Signal recognition particle 19 kDa protein (Srp19), Rattus norvegicus

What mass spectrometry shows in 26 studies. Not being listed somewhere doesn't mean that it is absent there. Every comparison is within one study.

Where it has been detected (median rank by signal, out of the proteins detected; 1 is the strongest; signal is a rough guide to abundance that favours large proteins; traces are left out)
- INS-1E cells	no. 2000 of 10000 (1 study)
- submandibular gland	no. 1300 of 4700 (1 study)
- cultured neuronal cells	no. 2000 of 6300 (1 study)
- oligodendrocyte precursor cells	no. 1700 of 3400 (1 study)
- R28 cells	no. 2000 of 4200 (1 study)
- testis	no. 2400 of 5600 (1 study)
- liver	no. 2100 of 4100 (3 studies, 2000 to 2600)
- cerebral cortex	no. 2100 of 3900 (1 study)
- cardiomyocytes	no. 2400 of 4700 (2 studies, 2200 to 2700)
- kidney	no. 2900 of 6500 (2 studies, 2500 to 3300)
- PC12 cells	no. 2200 of 3600 (1 study)
- bone marrow mesenchymal stromal cells	no. 3200 of 7300 (1 study)
- astrocytes	no. 2300 of 3700 (1 study)
- spermatids	no. 2600 of 4200 (1 study)
- spermatocytes	no. 2700 of 4300 (1 study)
- neurointermediate lobe of pituitary	no. 3500 of 7400 (2 studies, 3400 to 3600)
- INS-1 cells	no. 2900 of 5000 (1 study)
- Sertoli cells	no. 2800 of 4400 (1 study)
- lung	no. 3300 of 5100 (1 study)
- frontal cortex	no. 3900 of 6700 (1 study)
- trigeminal ganglion	no. 3300 of 4800 (1 study)
- primitive heart tube	no. 4000 of 7100 (1 study)
- heart primordium	no. 4800 of 7200 (1 study)

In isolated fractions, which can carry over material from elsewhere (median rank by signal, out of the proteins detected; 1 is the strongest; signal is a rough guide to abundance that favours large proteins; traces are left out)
- INS-1E cells, membranes	no. 1400 of 9300 (1 study)

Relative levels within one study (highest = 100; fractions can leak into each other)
- fractions of INS-1E cells: membranes 100, whole 69, nucleus 22, cytoplasm 20

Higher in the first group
- 3 days of differentiation vs undifferentiated myoblasts, in membrane-enriched fraction of rat L6 myoblast cell line differentiated into myotubes: 1.6× (n=3)
- 7-day myotubes vs undifferentiated myoblasts, in membrane-enriched fraction of rat L6 myoblast cell line differentiated into myotubes: 1.9× (n=3)

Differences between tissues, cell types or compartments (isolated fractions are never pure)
- defect callus with scaffold vs contralateral bone, diabetic rats, 21 days, in femoral bone tissue of rats: 1.5× higher (n=4)
- cytoplasm vs total lysate, in Rattus norvegicus INS-1E cells: 4.4× lower (n=3)
- nucleus vs total lysate, in Rattus norvegicus INS-1E cells: 3.2× lower (n=3)
- lung vs kidney, in Rattus norvegicus: 1.8× lower (n=4)

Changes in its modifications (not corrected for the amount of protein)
- S135 phosphorylation (B2RZ66): TPA vs untreated, in differentiated rat L6 myotubes: 6.8× higher (n=3)
- S135 phosphorylation (B2RZ66): hyperosmotic stress vs untreated, in differentiated rat L6 myotubes: 6.4× higher (n=3)